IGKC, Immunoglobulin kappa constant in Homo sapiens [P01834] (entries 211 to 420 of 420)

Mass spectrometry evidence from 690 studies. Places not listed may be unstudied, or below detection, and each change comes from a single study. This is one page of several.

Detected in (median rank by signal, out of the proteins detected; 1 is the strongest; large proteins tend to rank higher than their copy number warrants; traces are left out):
- exocrine pancreas: no. 860 of 6700 (1 study)
- iris: no. 560 of 2800 (1 study)
- intermediate monocytes: no. 680 of 4100 (1 study)
- metastatic tumor: no. 500 of 2100 (1 study)
- premotor cortex: no. 690 of 3700 (1 study)
- frontal cortex: no. 660 of 3300 (5 studies, 350 to 850)
- dorsal subventricular zone: no. 320 of 770 (1 study)
- cerebellar cortex: no. 400 of 1100 (2 studies, 310 to 480)
- gastric tumor tissue immune cells: no. 490 of 1600 (1 study)
- amygdala: no. 520 of 1700 (1 study)
- placenta: no. 570 of 2100 (2 studies, 34 to 1100)
- occipital cortex: no. 800 of 3800 (1 study)
- skin dermal-epidermal junction: no. 400 of 920 (1 study)
- parietal cortex: no. 800 of 3700 (1 study)
- pancreatic tumor epithelium: no. 740 of 3200 (1 study)
- pelvis bone marrow: no. 980 of 5500 (1 study)
- nasal mucosa: no. 840 of 4000 (1 study)
- neutrophils: no. 740 of 3100 (4 studies, 100 to 1000)
- acute myeloid leukemia cells: no. 880 of 4300 (1 study)
- peripheral blood leukemia cells: no. 1000 of 5600 (2 studies, 940 to 1100)
- pancreas: no. 990 of 5400 (4 studies, 380 to 2800)
- cerebral cortex: no. 1000 of 5500 (5 studies, 390 to 1400)
- spleen: no. 790 of 3200 (1 study)
- pleura: no. 1000 of 5500 (1 study)
- placental villi (Homo sapiens with Zika virus): no. 800 of 3200 (1 study)
- dentate gyrus: no. 1000 of 4900 (1 study)
- AML blasts: no. 1000 of 5000 (1 study)
- placental villi: no. 840 of 3200 (1 study)
- memory T cells: no. 1100 of 5500 (1 study)
- infected red blood cells (Plasmodium falciparum with Homo sapiens): no. 650 of 1900 (1 study)
- blood neutrophils: no. 960 of 3800 (7 studies, 33 to 1700)
- frontal lobe: no. 860 of 3000 (1 study)
- low-density neutrophils: no. 910 of 3200 (1 study)
- gastric tumor tissue: no. 650 of 1500 (1 study)
- prefrontal cortex: no. 660 of 1500 (2 studies, 350 to 970)
- motor cortex: no. 960 of 3000 (1 study)
- peripheral blood AML blasts: no. 1300 of 5500 (1 study)
- cerebellar white matter: no. 530 of 890 (1 study)
- peripheral blood mononuclear cells: no. 1400 of 6100 (4 studies, 150 to 1900)
- Purkinje cells: no. 1100 of 3400 (1 study)
- meningioma: no. 730 of 1300 (2 studies, 90 to 1400)
- testis: no. 1300 of 3900 (2 studies, 11 to 2500)
- peripheral blood leukocytes: no. 1400 of 4100 (1 study)
- sperm: no. 1300 of 3100 (4 studies, 90 to 3300)
- epidermis: no. 1100 of 2300 (3 studies, 66 to 1500)
- temporal artery: no. 1600 of 4200 (1 study)
- CD4+CCR6+ T cells: no. 1900 of 5000 (1 study)
- hepatocytes: no. 1800 of 4300 (6 studies, 1400 to 2400)
- jejunal enterocytes: no. 2100 of 6200 (1 study)
- occipital artery: no. 1800 of 4200 (1 study)
- Burkitt lymphoma tumor: no. 2100 of 4900 (1 study)
- umbilical cord blood: no. 1400 of 2200 (1 study)
- primary hepatocytes: no. 2400 of 5400 (2 studies, 1800 to 3000)
- right atrium: no. 2400 of 5200 (1 study)
- regulatory T cells: no. 1900 of 3100 (1 study)
- CD3+ T cells: no. 1900 of 3100 (1 study)
- temporal cortex: no. 2400 of 4800 (2 studies, 2200 to 2700)
- hepatocyte spheroids: no. 2200 of 3700 (1 study)
- CD34+ hematopoietic stem/progenitor cells: no. 3100 of 7000 (1 study)
- monocytes: no. 2400 of 3900 (1 study)
- mesenchymal stem cells: no. 3600 of 7500 (1 study)

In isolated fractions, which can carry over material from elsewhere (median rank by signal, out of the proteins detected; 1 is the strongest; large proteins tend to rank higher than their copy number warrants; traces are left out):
- myeloma plasma cells, cell surface: no. 2 of 2000 (1 study)
- ascites, soluble fraction: no. 1 of 380 (1 study)
- musculoskeletal amyloidoma, Congo red-positive regions: no. 1 of 260 (1 study)
- urine, light chain extract: no. 1 of 160 (1 study)
- bone marrow, extracellular vesicles: no. 6 of 950 (1 study)
- saliva, extracellular vesicles: no. 6 of 660 (3 studies, 2 to 8)
- blood serum, extracellular vesicles (Homo sapiens with Mycobacterium tuberculosis): no. 6 of 390 (1 study)
- blood plasma, bead-enriched proteins: no. 5 of 240 (1 study)
- kidney machine perfusate, depleted of abundant proteins: no. 8 of 600 (1 study)
- urine, extracellular vesicles: no. 13 of 1100 (11 studies, middle half 4 to 30)
- blood plasma, extracellular vesicles: no. 11 of 690 (18 studies, middle half 6 to 18)
- breast adipose tissue, extracellular vesicles: no. 21 of 2300 (1 study)
- ascites, extracellular vesicles: no. 19 of 1600 (2 studies, 1 to 37)
- cerebrospinal fluid, extracellular vesicles: no. 17 of 1300 (1 study)
- pericardial fluid, depleted of abundant proteins: no. 11 of 380 (1 study)
- amniotic fluid, extracellular vesicles: no. 34 of 3400 (3 studies, 12 to 220)
- liver, S9 fraction: no. 19 of 850 (1 study)
- blood plasma, perchloric acid-soluble fraction: no. 18 of 660 (1 study)
- cerebrospinal fluid, bead-enriched fraction: no. 21 of 880 (1 study)
- liver, RIPA-soluble fraction: no. 40 of 2200 (1 study)
- bronchoalveolar lavage fluid, depleted of abundant proteins: no. 23 of 720 (1 study)
- blood plasma, extracellular vesicles (Homo sapiens with Leishmania infantum): no. 15 of 300 (1 study)
- platelet-rich fibrin bioink secretome, secretome: no. 10 of 130 (1 study)
- atherosclerotic plaque, culture medium: no. 19 of 470 (1 study)
- aorta, anion exchange late peak: no. 31 of 1200 (1 study)
- blood plasma, extracellular vesicles (Homo sapiens with Mycobacterium tuberculosis): no. 11 of 140 (1 study)
- aorta, heparin cation exchange peak: no. 40 of 1900 (1 study)
- lung, soluble fraction: no. 45 of 2300 (1 study)
- plasma cells, cell surface: no. 56 of 3500 (1 study)
- aorta, whole extract: no. 34 of 1200 (1 study)
- feces, insoluble pellet (microbial community with Homo sapiens): no. 8 of 67 (1 study)
- dental calculus, insoluble fraction (microbial community with Homo sapiens): no. 19 of 290 (1 study)
- wastewater, soluble fraction (Homo sapiens with Sus scrofa with Gallus gallus with Bos taurus with Rattus norvegicus with Mus musculus): no. 30 of 620 (1 study)
- aorta, anion exchange early peak: no. 45 of 1200 (1 study)
- palmar fascia, decellularized extracellular matrix: no. 28 of 430 (1 study)
- lung, extracellular vesicles: no. 59 of 1800 (1 study)
- milk, extracellular vesicles: no. 17 of 140 (1 study)
- blood serum, extracellular vesicles: no. 36 of 580 (2 studies, 6 to 65)
- blood serum, IgA1 immune complex fraction: no. 10 of 45 (1 study)
- blood serum, polymeric IgA1 fraction: no. 9 of 36 (1 study)
- blood serum, monomeric IgA1 fraction: no. 9 of 33 (1 study)
- salivary pellicle, 3-min pellicle: no. 35 of 470 (1 study)
- activated naive B cells, organelles: no. 36 of 470 (1 study)
- placenta, culture medium: no. 34 of 360 (1 study)
- aqueous humor, depleted of abundant proteins: no. 45 of 530 (1 study)
- blood serum, depleted of abundant proteins: no. 44 of 440 (11 studies, middle half 30 to 92)
- blood serum, pH 7 detergent phase fraction: no. 28 of 170 (1 study)
- blood plasma, HDL: no. 30 of 200 (1 study)
- blood plasma, depleted of abundant proteins: no. 52 of 530 (32 studies, middle half 32 to 74)
- ovary, extracellular matrix-enriched fraction: no. 34 of 220 (1 study)
- liver, RIPA-insoluble fraction: no. 97 of 1600 (1 study)
- blood serum, pH 3 detergent phase fraction: no. 30 of 140 (1 study)
- endometrial tumor, extracellular vesicles: no. 94 of 900 (1 study)
- liver, mitochondria: no. 70 of 480 (1 study)
- salivary pellicle, pellicle: no. 71 of 450 (1 study)
- platelet releasate, secreted proteins: no. 44 of 170 (1 study)
- lung, insoluble fraction: no. 140 of 1400 (1 study)
- blood serum, pH 7 aqueous phase fraction: no. 49 of 170 (1 study)
- frontal cortex, high-speed pellet: no. 120 of 1100 (1 study)
- frontal cortex, sarkosyl-insoluble fraction: no. 180 of 2100 (1 study)
- retina, lysis buffer extract: no. 260 of 4400 (1 study)
- wound fluid, peptide fraction (<30 kDa filtrate): no. 120 of 840 (1 study)
- fibroblasts, culture medium: no. 150 of 1300 (1 study)
- kidney tubulointerstitium, extracellular matrix-enriched fraction: no. 180 of 1500 (1 study)
- cingulate gyrus, sarkosyl-insoluble fraction: no. 160 of 1100 (1 study)
- substantia nigra, neuromelanin granules: no. 220 of 1800 (1 study)
- skin, amyloid fibril extract: no. 220 of 1900 (1 study)
- white matter, extracellular vesicles: no. 310 of 3500 (1 study)
- skeletal muscle, mitochondria-enriched fraction: no. 180 of 1100 (1 study)
- cerebrospinal fluid, depleted of abundant proteins: no. 150 of 750 (3 studies, 48 to 360)
- hippocampus, lysis buffer extract: no. 380 of 4300 (1 study)
- spinal cord, insoluble fraction: no. 160 of 690 (1 study)
- angular gyrus, sarkosyl-insoluble fraction: no. 560 of 7500 (1 study)
- retina, RIPA buffer extract: no. 500 of 4600 (1 study)
- spinal cord, synaptoneurosomes: no. 570 of 5500 (1 study)
- brain, sarkosyl-insoluble fraction: no. 420 of 2500 (1 study)
- brain white matter, myelin: no. 590 of 4600 (1 study)
- cerebral cortex, microvessels: no. 690 of 6100 (1 study)
- brain, extracellular vesicles: no. 450 of 2400 (2 studies, 280 to 620)
- frontal cortex, aggregate-depleted supernatant: no. 360 of 1500 (1 study)
- hippocampus, RIPA buffer extract: no. 630 of 4200 (1 study)
- angular gyrus, Sarkosyl-soluble fraction: no. 940 of 4000 (1 study)

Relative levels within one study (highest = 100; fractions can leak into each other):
- Kupffer cells 100, hepatocytes 14
- white adipose tissue 100, stromal vascular fraction 22, adipocytes 10
- fractions of blood plasma: whole 100, extracellular vesicles 8, depleted of abundant proteins 7
- gastric tumor stroma 100, gastric tumor tissue immune cells 25, gastric tumor tissue 17
- blood plasma 100, dermal interstitial fluid 57, red blood cells 3
- distal colon 100, proximal colon 95, terminal ileum 36

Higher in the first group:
- bacterial infection vs viral infection [blood plasma of children, depleted of 12 abundant proteins]: 1.7× (n=38)
- COPD patients vs healthy controls [extracellular vesicles isolated by size-exclusion chromatography from bronchoalveolar lavage fluid of adults]: 3.4× (n=11)
- 96 h after BCR stimulation vs before stimulation [primary chronic lymphocytic leukemia B cells from peripheral blood of patients, cultured ex vivo]: 2.1× (n=6)
- toxic epidermal necrolysis vs healthy skin [pan-cytokeratin-positive keratinocytes laser-microdissected from FFPE skin biopsies of people]: 3.7× (n=5)
- neoplastic parenchyma vs histologically healthy acinar parenchyma [microdissected parenchymal regions of pancreas from pancreatic ductal adenocarcinoma patients]: 3.9× (n=9)
- STIL vs FOXJ1-negative epithelium [laser-microdissected epithelial cells from human fallopian tube lesions and high-grade serous carcinoma]: 1.7× (n=8)
- Alzheimer's disease (Braak 4-6) vs non-demented controls (Braak 0-3) [frontal cortex tissue homogenates from human donors]: 1.9× (n=30)
- non-peripartum cardiomyopathy vs healthy donors [left ventricular myocardium of adult women]: 1.9× (n=4)
- aneurysm tissue without thrombus vs control aorta [infrarenal abdominal aorta tissue from human adults]: 1.7× (n=5)
- lesional psoriasis skin vs healthy control skin [laser-microdissected inner epidermis (excluding stratum corneum) of human skin biopsies]: 2.5× (n=8)
- Crohn's disease vs healthy control [intestinal biopsies (ileum or colon) from newly diagnosed, treatment-naive patients and healthy controls]: 1.7× (n=67)
- severe alcohol-related hepatitis vs healthy liver [RIPA-soluble protein fraction of human liver tissue]: 1.8× (n=11)
- fibrotic honeycomb airways vs non-fibrotic control airways [airway cells laser-microdissected from human lung tissue sections]: 2.5× (n=6)
- classical Hodgkin lymphoma cells vs germinal centre B cells [laser-microdissected cells from FFPE lymph node tissue of a patient with composite lymphoma]: 2.1× (n=4, technical repeats)
- 0.22 um filtration vs non-processed [stimulated whole saliva pooled from healthy adult volunteers]: 3.3× (n=3)
- 0.45 um filtration vs non-processed [stimulated whole saliva pooled from healthy adult volunteers]: 3.2× (n=3)
- pasteurization (65 C, 30 min) vs non-processed [stimulated whole saliva pooled from healthy adult volunteers]: 3.5× (n=3)
- semantic dementia vs non-demented controls [laser-microdissected grey matter of temporal cortex from human post-mortem brain]: 2.1× (n=22)
- early-onset Alzheimer's disease vs age-matched cognitively unimpaired younger controls [post-mortem middle temporal lobe grey matter from human donors]: 1.7× (n=11)
- late-onset Alzheimer's disease vs age-matched cognitively unimpaired older controls [post-mortem middle temporal lobe grey matter from human donors]: 1.8× (n=31)
- squamous cell carcinoma vs basal cell carcinoma [tumour interstitial fluid from human skin tumour biopsies]: 2.1× (n=7)
- CKD stage 3 vs healthy controls [urine of adult people]: 30× (n=6)
- CKD stage 5 vs healthy controls [urine of adult people]: 35× (n=6)
- CKD stage 5 vs CKD stage 1 [urine of adult people]: 2.3× (n=9)
- Crohn's disease vs healthy controls [urine of human adults]: 2× (n=50)
- recipients 4 weeks after transplantation vs donors before transplantation [urine of people in living kidney transplantation]: 2.3× (n=23)
- reconditioning with whole blood vs decellularized [tissue-engineered human veins]: 5.6× (n=15)
- MS chronic inactive lesion vs control white matter [laser-microdissected formalin-fixed post-mortem human brain tissue]: 18× (n=3)

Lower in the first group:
- adrenocortical tumour vs normal adrenal tissue [adrenal gland tissue from children]: 1.8× (n=32)
- 7 days storage vs immediate processing, citrate tube [large extracellular vesicles isolated from blood plasma of healthy adults]: 5× (n=3)
- third trimester vs first trimester, unassisted conception [blood plasma of women with a live birth after infertility]: 6.8× (n=4)
- multiple myeloma vs healthy control [human blood serum]: 2× (n=5)
- development group (neonates and infants) vs children and adults [brain microvessels isolated from post-mortem human cortex]: 4.8× (n=10)
- 1% blood spike-in vs no blood [cerebrospinal fluid from human donors]: 1.7× (n=4)
- colorectal cancer tumor vs adjacent normal tissue [colon tissue from colorectal cancer patients]: 1.9× (n=45)
- hepatocellular carcinoma vs intrahepatic cholangiocarcinoma on normal liver [fresh-frozen tumour tissue from patients with liver or bile duct cancers]: 1.7× (n=6)
- lung adenocarcinoma vs matched adjacent normal lung [surgically resected lung tissue from lung adenocarcinoma patients]: 1.7× (n=22)
- formalin-fixed paraffin-embedded vs fresh frozen preservation [WHO grade I meningioma tumour tissue from patients]: 1.6× (n=8)
- psoriatic lesional skin vs healthy skin [skin biopsies of human volunteers and psoriasis patients]: 1.9× (n=5)
- Sertoli cell only syndrome vs obstructive azoospermia with normal spermatogenesis [formalin-fixed paraffin-embedded testis biopsies from men with azoospermia]: 1.5× (n=9)

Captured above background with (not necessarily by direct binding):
- streptolysin O pull-down vs GFP pull-down [pooled human plasma affinity-enriched on Strep-Tactin resin with a tagged bait]: 15× (n=3, technical repeats)
- streptolysin O pull-down vs GFP pull-down, 10% plasma [pooled human plasma affinity-enriched on Strep-Tactin resin with a tagged bait]: 8× (n=3, technical repeats)
- streptolysin O pull-down vs GFP pull-down, 50% plasma [pooled human plasma affinity-enriched on Strep-Tactin resin with a tagged bait]: 15× (n=3, technical repeats)
- streptolysin O pull-down vs GFP pull-down, undiluted plasma [pooled human plasma affinity-enriched on Strep-Tactin resin with a tagged bait]: 11× (n=3, technical repeats)
- streptolysin O pull-down vs GFP alone, undiluted plasma [Strep-Tactin pull-downs from pooled human blood plasma]: 12× (n=3, technical repeats)
- C5a peptidase pull-down vs GFP alone, undiluted plasma [Strep-Tactin pull-downs from pooled human blood plasma]: 16× (n=3, technical repeats)
- streptolysin O pull-down vs GFP alone, plasma diluted to 50% [Strep-Tactin pull-downs from pooled human blood plasma]: 11× (n=3, technical repeats)
- C5a peptidase pull-down vs GFP alone, plasma diluted to 50% [Strep-Tactin pull-downs from pooled human blood plasma]: 16× (n=3, technical repeats)

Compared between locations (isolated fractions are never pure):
- primary adipocytes vs stromal vascular fraction [Homo sapiens]: 2× lower (n=7)
- EV-rich SEC fraction vs bulk protein SEC fraction [Homo sapiens ascites]: 4.2× lower (n=12)
- extracellular vesicles vs neat plasma [Homo sapiens blood plasma]: 4.9× higher (n=2, technical repeats)
- immune-enriched vs tumor-enriched cellular neighborhood [archival FFPE triple-negative breast cancer tissue, laser-microdissected cellular neighborhoods]: 4.4× higher (n=4)
- fibroblastic foci vs IPF alveoli [laser-capture microdissected formalin-fixed lung tissue from humans]: 1.8× higher (n=12)
- tumor cell regions vs cancer-associated fibroblast regions [Homo sapiens]: 5.9× lower (n=3)
- hepatic stellate cells vs hepatocytes [Homo sapiens]: quantified only in Hepatocytes (n=3)
- liver sinusoidal endothelial cells vs hepatocytes [Homo sapiens]: quantified only in Hepatocytes (n=3)
- islets vs exocrine tissue, non-pregnant [Homo sapiens]: 2× lower (n=6)
- stroma vs tumor epithelium [Homo sapiens]: 8.2× higher (n=15)
- red blood cells vs dermal interstitial fluid [Homo sapiens]: 33× lower (n=5)
- tumor cell compartment vs stroma compartment, primary tumor [Homo sapiens]: 4.1× lower (n=12)
- whole adipose tissue vs stromal vascular fraction [Homo sapiens]: 4.7× higher (n=7)